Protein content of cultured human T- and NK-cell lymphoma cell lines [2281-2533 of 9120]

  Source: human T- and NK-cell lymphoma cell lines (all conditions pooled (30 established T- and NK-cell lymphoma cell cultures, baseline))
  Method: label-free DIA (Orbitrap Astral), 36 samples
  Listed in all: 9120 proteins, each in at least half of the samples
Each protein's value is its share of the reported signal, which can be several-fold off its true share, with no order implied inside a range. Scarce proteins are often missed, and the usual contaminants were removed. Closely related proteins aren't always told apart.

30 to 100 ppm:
gene	name
AAAS	Aladin
AAGAB	Alpha- and gamma-adaptin-binding protein p34
ACACB	Acetyl-CoA carboxylase 2
ACAP1	Arf-GAP with coiled-coil, ANK repeat and PH domain-containing protein 1
ACY1	Aminoacylase-1
ARFGEF1	Brefeldin A-inhibited guanine nucleotide-exchange protein 1
ARHGAP15	Rho GTPase-activating protein 15
ARHGAP4	Rho GTPase-activating protein 4
ARL2	ADP-ribosylation factor-like protein 2
ARL2BP	ADP-ribosylation factor-like protein 2-binding protein
ARMC6	Armadillo repeat-containing protein 6
ATP6V0D1	V-type proton ATPase subunit d 1
ATP6V1C1	V-type proton ATPase subunit C 1
AURKA	Aurora kinase A
AURKAIP1	Small ribosomal subunit protein mS38
BAZ1A	Bromodomain adjacent to zinc finger domain protein 1A
BICD2	Protein bicaudal D homolog 2
BPGM	Bisphosphoglycerate mutase
BPNT2	Golgi-resident adenosine 3',5'-bisphosphate 3'-phosphatase
C1D	Nuclear nucleic acid-binding protein C1D
CAMSAP1	Calmodulin-regulated spectrin-associated protein 1
CASP4	Caspase-4
CASP6	Caspase-6
CBL	E3 ubiquitin-protein ligase CBL
CC2D1A	Coiled-coil and C2 domain-containing protein 1A
CCDC97	Coiled-coil domain-containing protein 97
CCZ1B/CCZ1	Vacuolar fusion protein CCZ1 homolog B
CDC34	Ubiquitin-conjugating enzyme E2 R1
CDKN2AIP	CDKN2A-interacting protein
CEBPZ	CCAAT/enhancer-binding protein zeta
CEP170	Centrosomal protein of 170 kDa
CFAP298	Cilia- and flagella-associated protein 298
CHCHD4	Mitochondrial intermembrane space import and assembly protein 40
CHD8	Chromodomain-helicase-DNA-binding protein 8
CHRAC1	Chromatin accessibility complex protein 1
CKS2	Cyclin-dependent kinases regulatory subunit 2
CLASP2	CLIP-associating protein 2
CLIC4	Chloride intracellular channel protein 4
CNOT10	CCR4-NOT transcription complex subunit 10
CNOT9	CCR4-NOT transcription complex subunit 9
COA7	Cytochrome c oxidase assembly factor 7
COMMD3	COMM domain-containing protein 3
COPS7A	COP9 signalosome complex subunit 7a
CPT2	Carnitine O-palmitoyltransferase 2, mitochondrial
CRELD2	Protein disulfide isomerase CRELD2
CTH	Cystathionine gamma-lyase
CTSZ	Cathepsin Z
CUL9	Cullin-9
CYTH1	Cytohesin-1
DCAF8	DDB1- and CUL4-associated factor 8
DCP1A	mRNA-decapping enzyme 1A
DCTN6	Dynactin subunit 6
DHCR24	Delta(24)-sterol reductase
DHX36	ATP-dependent DNA/RNA helicase DHX36
DIDO1	Death-inducer obliterator 1
DIP2B	Disco-interacting protein 2 homolog B
DNAH11	Dynein axonemal heavy chain 11
ECD	Protein ecdysoneless homolog
EHBP1L1	EH domain-binding protein 1-like protein 1
EIPR1	EARP and GARP complex-interacting protein 1
ELP2	Elongator complex protein 2
EMG1	Ribosomal RNA small subunit methyltransferase NEP1
ERAL1	GTPase Era, mitochondrial
EXOC4	Exocyst complex component 4
EXOC8	Exocyst complex component 8
EXOSC5	Exosome complex component RRP46
FARS2	Phenylalanine--tRNA ligase, mitochondrial
FKBP8	Peptidyl-prolyl cis-trans isomerase FKBP8
FLAD1	FAD synthase
FNIP2	Folliculin-interacting protein 2
FRYL	Protein furry homolog-like
GADD45GIP1	Large ribosomal subunit protein mL64
GAK	Cyclin-G-associated kinase
GEMIN6	Gem-associated protein 6
GGA2	ADP-ribosylation factor-binding protein GGA2
GINS3	DNA replication complex GINS protein PSF3
GINS4	DNA replication complex GINS protein SLD5
GLYR1	Cytokine-like nuclear factor N-PAC
GNL2	Nucleolar GTP-binding protein 2
GNL3L	Guanine nucleotide-binding protein-like 3-like protein
GPATCH11	G patch domain-containing protein 11
GPKOW	G-patch domain and KOW motifs-containing protein
GRIPAP1	GRIP1-associated protein 1
GTF2E2	Transcription initiation factor IIE subunit beta
H2BK1	Histone H2B type 2-K1
HIRIP3	HIRA-interacting protein 3
HMGCL	Hydroxymethylglutaryl-CoA lyase, mitochondrial
HSPA6	Heat shock 70 kDa protein 6
IFT25	Intraflagellar transport protein 25 homolog
IKBKG	NF-kappa-B essential modulator
INPP5D	Phosphatidylinositol 3,4,5-trisphosphate 5-phosphatase 1
INTS11	Integrator complex subunit 11
INTS3	Integrator complex subunit 3
IRF2BP1	Interferon regulatory factor 2-binding protein 1
IRF2BPL	Probable E3 ubiquitin-protein ligase IRF2BPL
ISCA2	Iron-sulfur cluster assembly 2 homolog, mitochondrial
ISOC2	Isochorismatase domain-containing protein 2
ITGB6	Integrin beta-6
IVNS1ABP	Influenza virus NS1A-binding protein
KDM1A	Lysine-specific histone demethylase 1A
KDSR	3-ketodihydrosphingosine reductase
KIFC1	Kinesin-like protein KIFC1
KNSTRN	Small kinetochore-associated protein
KRI1	Protein KRI1 homolog
KRR1	KRR1 small subunit processome component homolog
KTN1	Kinectin
LRBA	Lipopolysaccharide-responsive and beige-like anchor protein
LZIC	Protein LZIC
M6PR	Cation-dependent mannose-6-phosphate receptor
MAD1L1	Mitotic spindle assembly checkpoint protein MAD1
MAP3K3	Mitogen-activated protein kinase kinase kinase 3
MCFD2	Multiple coagulation factor deficiency protein 2
MDP1	Magnesium-dependent phosphatase 1
METAP1	Methionine aminopeptidase 1
MIEN1	Migration and invasion enhancer 1
MLYCD	Malonyl-CoA decarboxylase, mitochondrial
MOB3B	MOB kinase activator 3B
MORF4L1	Mortality factor 4-like protein 1
MPI	Mannose-6-phosphate isomerase
MRM1	rRNA methyltransferase 1, mitochondrial
MRPL13	Large ribosomal subunit protein uL13m
MRPL22	Large ribosomal subunit protein uL22m
MRPL34	Large ribosomal subunit protein bL34m
MRPL39	Large ribosomal subunit protein mL39
MRPL53	Large ribosomal subunit protein mL53
MRPS10	Small ribosomal subunit protein uS10m
MSTO1	Protein misato homolog 1
MYD88	Myeloid differentiation primary response protein MyD88
MYO9B	Unconventional myosin-IXb
NCDN	Neurochondrin
NCK1	SH2/SH3 adapter protein NCK1
NCK2	Cytoplasmic protein NCK2
NDUFA2	NADH dehydrogenase [ubiquinone] 1 alpha subcomplex subunit 2
NDUFA6	NADH dehydrogenase [ubiquinone] 1 alpha subcomplex subunit 6
NECAP2	Adaptin ear-binding coat-associated protein 2
NELFA	Negative elongation factor A
NFYB	Nuclear transcription factor Y subunit beta
NHLRC2	NHL repeat-containing protein 2
NOC2L	Nucleolar complex protein 2 homolog
NOL11	Nucleolar protein 11
NOP53	Ribosome biogenesis protein NOP53
NT5DC1	5'-nucleotidase domain-containing protein 1
NUDT5	ADP-sugar pyrophosphatase
NUF2	Kinetochore protein Nuf2
OSTC	Oligosaccharyltransferase complex subunit OSTC
OVCA2	Esterase OVCA2
OXSM	3-oxoacyl-[acyl-carrier-protein] synthase, mitochondrial
PAPSS2	Bifunctional 3'-phosphoadenosine 5'-phosphosulfate synthase 2
PARP4	Protein mono-ADP-ribosyltransferase PARP4
PCBD1	Pterin-4-alpha-carbinolamine dehydratase
PCBP3	Poly(rC)-binding protein 3
PDCL	Phosducin-like protein
PDHX	Pyruvate dehydrogenase protein X component, mitochondrial
PDLIM7	PDZ and LIM domain protein 7
PDXDC1	Pyridoxal-dependent decarboxylase domain-containing protein 1
PEF1	Peflin
PGGT1B	Geranylgeranyl transferase type-1 subunit beta
PIP4K2A	Phosphatidylinositol 5-phosphate 4-kinase type-2 alpha
PITHD1	PITH domain-containing protein 1
PLA2G12A	Group XIIA secretory phospholipase A2
PLBD2	Putative phospholipase B-like 2
PLD3	5'-3' exonuclease PLD3
PLS1	Plastin-1
PNO1	RNA-binding protein PNO1
POGK	Pogo transposable element with KRAB domain
POGZ	Pogo transposable element with ZNF domain
POLA1	DNA polymerase alpha catalytic subunit
POLE	DNA polymerase epsilon catalytic subunit A
POLR1D	DNA-directed RNA polymerases I and III subunit RPAC2
POLR1F	DNA-directed RNA polymerase I subunit RPA43
POLR2D	DNA-directed RNA polymerase II subunit RPB4
POLR2G	DNA-directed RNA polymerase II subunit RPB7
POMP	Proteasome maturation protein
PPIL3	Peptidyl-prolyl cis-trans isomerase-like 3
PPIL4	Peptidyl-prolyl cis-trans isomerase-like 4
PPP1R10	Serine/threonine-protein phosphatase 1 regulatory subunit 10
PPP1R8	Nuclear inhibitor of protein phosphatase 1
PPP3CA	Protein phosphatase 3 catalytic subunit alpha
PPP4R1	Serine/threonine-protein phosphatase 4 regulatory subunit 1
PRRC2A	Protein PRRC2A
RAB4A	Ras-related protein Rab-4A
RAF1	RAF proto-oncogene serine/threonine-protein kinase
RBBP5	Retinoblastoma-binding protein 5
RBM28	RNA-binding protein 28
RBMX2	RNA-binding motif protein, X-linked 2
RCSD1	CapZ-interacting protein
RHOC	Rho-related GTP-binding protein RhoC
RNF126	E3 ubiquitin-protein ligase RNF126
RNF2	E3 ubiquitin-protein ligase RING2
RPP14	Ribonuclease P protein subunit p14
RPP25L	Ribonuclease P protein subunit p25-like protein
RPP40	Ribonuclease P protein subunit p40
RPUSD2	Pseudouridylate synthase RPUSD2
RRAGC	Ras-related GTP-binding protein C
RRS1	Ribosome biogenesis regulatory protein homolog
RWDD1	RWD domain-containing protein 1
SBNO1	Protein strawberry notch homolog 1
SCYL1	N-terminal kinase-like protein
SDHB	Succinate dehydrogenase [ubiquinone] iron-sulfur subunit, mitochondrial
SEC61A2	Protein transport protein Sec61 subunit alpha isoform 2
SEC61B	Protein transport protein Sec61 subunit beta
SEC63	Translocation protein SEC63 homolog
SLC16A1	Monocarboxylate transporter 1
SLC2A3	Solute carrier family 2, facilitated glucose transporter member 3
SLC7A5	Large neutral amino acids transporter small subunit 1
SMARCA1	SWI/SNF-related matrix-associated actin-dependent regulator of chromatin subfamily A member 1
SMARCA2	SWI/SNF-related matrix-associated actin-dependent regulator of chromatin subfamily A member 2
SNAPIN	SNARE-associated protein Snapin
SNF8	Vacuolar-sorting protein SNF8
SNRNP27	U4/U6.U5 small nuclear ribonucleoprotein 27 kDa protein
SNRPD1	Small nuclear ribonucleoprotein Sm D1
SNX27	Sorting nexin-27
SPCS3	Signal peptidase complex subunit 3
SRFBP1	Serum response factor-binding protein 1
STAMBP	STAM-binding protein
STIM1	Stromal interaction molecule 1
STK25	Serine/threonine-protein kinase 25
STK4	Serine/threonine-protein kinase 4
STOML2	Stomatin-like protein 2, mitochondrial
STXBP2	Syntaxin-binding protein 2
SUMF2	Inactive C-alpha-formylglycine-generating enzyme 2
SYAP1	Synapse-associated protein 1
TATDN1	Deoxyribonuclease TATDN1
TFB2M	Dimethyladenosine transferase 2, mitochondrial
THOC1	THO complex subunit 1
TIMM8A	Mitochondrial import inner membrane translocase subunit Tim8 A
TM9SF3	Transmembrane 9 superfamily member 3
TMCO1	Calcium load-activated calcium channel
TNFAIP8	Tumor necrosis factor alpha-induced protein 8
TRAF1	TNF receptor-associated factor 1
TRAPPC2L	Trafficking protein particle complex subunit 2-like protein
TRIM21	E3 ubiquitin-protein ligase TRIM21
TRIM26	Tripartite motif-containing protein 26
TSSC4	U5 small nuclear ribonucleoprotein TSSC4
TUBGCP2	Gamma-tubulin complex component 2
TUBGCP3	Gamma-tubulin complex component 3
UBE2G1	Ubiquitin-conjugating enzyme E2 G1
UBE2R2	Ubiquitin-conjugating enzyme E2 R2
UBE3C	Ubiquitin-protein ligase E3C
UBE4A	Ubiquitin conjugation factor E4 A
UBTF	Nucleolar transcription factor 1
UTP14A	U3 small nucleolar RNA-associated protein 14 homolog A
VPS18	Vacuolar protein sorting-associated protein 18 homolog
VPS26B	Vacuolar protein sorting-associated protein 26B
WDR3	WD repeat-containing protein 3
WDR36	WD repeat-containing protein 36
WDR5	WD repeat-containing protein 5
YRDC	Threonylcarbamoyl-AMP synthase
ZC3H11A	Zinc finger CCCH domain-containing protein 11A
ZFR	Zinc finger RNA-binding protein
ZFYVE26	Zinc finger FYVE domain-containing protein 26
ZNF280C	Zinc finger protein 280C
ZNF598	E3 ubiquitin-protein ligase ZNF598